## RAB11B, member RAS oncogene family (Rab11b) in Cricetulus griseus

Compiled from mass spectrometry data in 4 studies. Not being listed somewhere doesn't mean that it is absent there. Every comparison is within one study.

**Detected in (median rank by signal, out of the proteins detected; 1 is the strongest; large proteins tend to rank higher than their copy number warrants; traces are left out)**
* CHO-K1 cells; no. 510 of 4400 (3 studies, 280 to 2100)
* CHO-K1GS cells; no. 1700 of 4700 (1 study)

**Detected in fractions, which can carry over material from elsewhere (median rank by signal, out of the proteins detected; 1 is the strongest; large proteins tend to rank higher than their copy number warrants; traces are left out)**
* CHO cells, culture medium; no. 230 of 1400 (1 study)